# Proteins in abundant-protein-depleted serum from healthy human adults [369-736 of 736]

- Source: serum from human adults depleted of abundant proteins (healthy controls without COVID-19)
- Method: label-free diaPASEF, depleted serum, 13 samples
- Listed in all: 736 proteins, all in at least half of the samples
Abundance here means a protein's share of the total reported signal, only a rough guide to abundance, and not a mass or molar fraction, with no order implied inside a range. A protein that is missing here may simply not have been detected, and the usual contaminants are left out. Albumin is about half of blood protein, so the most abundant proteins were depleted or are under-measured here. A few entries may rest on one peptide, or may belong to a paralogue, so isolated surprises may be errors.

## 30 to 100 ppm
- ACAN
- ACTC1
- ADAMTSL2
- AGRN
- ALDH1A1
- ANGPTL3
- ANXA2
- APMAP
- ARG1
- ART3
- ASGR2
- ATF6B
- AXL
- B3GNT2
- B4GALT1
- BLVRB
- CA3
- CALR
- CALU
- CBLN4
- CCDC126
- CD109
- CD248
- CD55
- CD59
- CD84
- CDH6
- CDHR5
- CES1
- CFHR5
- CLSTN1
- CNTN3
- CNTN4
- COL6A1
- COL6A2
- CR2
- CSPG4
- CTNNB1
- DKK3
- DPEP2
- DPP4
- DSC2
- DSP
- EGFR
- ENDOD1
- ENO1
- ENPEP
- EPHA1
- ERAP1
- ESAM
- EXT1
- FABP5
- FAM20C
- FGG
- FLNA
- FLNC
- FLT4
- GALNT2
- GHR
- GNPTG
- GOLM1
- GPNMB
- GPT
- GSR
- GSTO1
- H6PD
- HEXB
- HSPA1A
- HSPA8
- HSPB1
- IGFBP2
- IGFBP5
- IGHV1-69D
- IGHV3-9
- IGKV2D-24
- IGLV4-69
- IGLV8-61
- IL1R2
- ITGA1
- ITGAL
- JUP
- KRT20
- LAMB1
- LAMB2
- LAMC1
- LCN2
- LDHA
- LMAN1
- LMAN2
- LSAMP
- LTA4H
- LTBP1
- MARCO
- MDH1
- MERTK
- MET
- MSLN
- MYOC
- NCAM2
- NECTIN1
- NEGR1
- NID1
- NID2
- NIF3L1
- NNT
- NOTCH2
- NRCAM
- NUCB1
- OIT3
- OLFM2
- OMD
- P4HB
- PARK7
- PCOLCE
- PDGFRB
- PDIA3
- PGAM1
- PKHD1L1
- PKM
- PLXNB2
- PON3
- PRAP1
- PRCP
- PTPRF
- PTPRM
- PTPRS
- REG1A
- RNASE2
- SELP
- SEMA3G
- SERPINA11
- SNED1
- SOD2
- SPINK5
- TFPI
- TFRC
- TIE1
- TIMP2
- TKT
- TXN
- TYMP
- UGP2
- UMOD
- VCAN

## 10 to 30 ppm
- ACY1
- ADAMDEC1
- ADGRE5
- ADGRL4
- AHCY
- ALDOC
- ALPL
- APLP2
- ARSA
- ATF6
- B4GAT1
- BCAM
- BPGM
- CALM1
- CAPN1
- CAPNS1
- CD58
- CDHR2
- CEACAM1
- CFL1
- CHIT1
- CILP2
- CNTFR
- COL1A2
- COL3A1
- CORO1A
- CPA1
- CR1
- CREG1
- CRELD1
- CRHBP
- CSF1
- CST6
- CTSA
- CTSC
- CTSG
- CTSH
- CTSL
- CTSS
- CUTA
- ECM2
- EEF1A1
- EFNB1
- EPHA4
- EPHB4
- ERAP2
- EXT2
- FAM3C
- FAP
- FBP1
- FCGRT
- FCRL5
- FGB
- FGFR4
- GANAB
- GDI2
- GGT1
- GKN1
- GLIPR2
- GLUD1
- GM2A
- GOT1
- GP6
- GPI
- GRN
- GSS
- GSTP1
- H2AC11
- H2BC12
- HEG1
- HEXA
- HLA-B
- HPD
- HSP90AA1
- IDH1
- IGFBP1
- IGHV3-13
- IGKV1-27
- IGLL1
- IL6R
- INHBE
- KCTD12
- L1CAM
- LAMA2
- LEPR
- LGALS1
- LGALS7
- LILRA2
- LILRB5
- LTBP4
- LTF
- LYPD3
- MAN2A2
- MANBA
- MB
- MIF
- MMP9
- MRC2
- MYL1
- NOMO3
- NOTCH1
- NOTCH3
- NPC2
- NRP2
- NTRK2
- OGN
- OSCAR
- OSMR
- OTC
- PAM
- PCDH1
- PCDH12
- PCDH18
- PDCD1LG2
- PDIA4
- PEAR1
- PECAM1
- PFN1
- PGD
- PGK1
- PGLYRP1
- PGM1
- PIGR
- PKP1
- PLA2G15
- PLXND1
- PPIB
- PRDX1
- PRDX6
- PRNP
- PSMA1
- PSMA2
- PSMA4
- PSMA6
- PSMA7
- PSMB1
- PSMB6
- PTK7
- PTPRB
- PTPRC
- PTPRK
- RARRES2
- RECK
- RNASE4
- RNH1
- ROBO1
- S100A4
- SCGB1A1
- SDC4
- SECTM1
- SELE
- SELENBP1
- SEMA3F
- SEMA7A
- SERPINB1
- SERPINE1
- SH3BGRL3
- SIGLEC14
- SLC38A10
- SMPDL3A
- SOD1
- SPINT1
- SPON1
- SPP1
- ST3GAL6
- STAB1
- SUSD5
- TAGLN2
- TCN2
- TGFB1
- TGFBR3
- TGOLN2
- TLN1
- TPI1
- TRHDE
- TUBA1B
- TXNDC15
- UBB
- VSIG4
- WDR1
- XPNPEP2
- XYLT2
- YWHAE
- YWHAG

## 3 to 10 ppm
- ACTN1
- ANXA1
- CCL14
- CDA
- COL5A1
- CPM
- DMBT1
- EIF5A
- FOLR2
- GALNT7
- GLG1
- GPC1
- H4C1
- HAVCR2
- HPRT1
- IGHV1-24
- JAG1
- KDR
- MEGF10
- MYRF
- NPEPPS
- NTM
- NUTF2
- PAPLN
- PLD4
- PNLIP
- PSMA3
- SEMA4D
- SFTPD
- SIRPA
- SLURP1
- TCN1
- TNFRSF1B
- TUBB8
- TXNDC5
- VMO1
- WARS1
- WFDC2
- ZG16B

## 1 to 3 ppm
- GLO1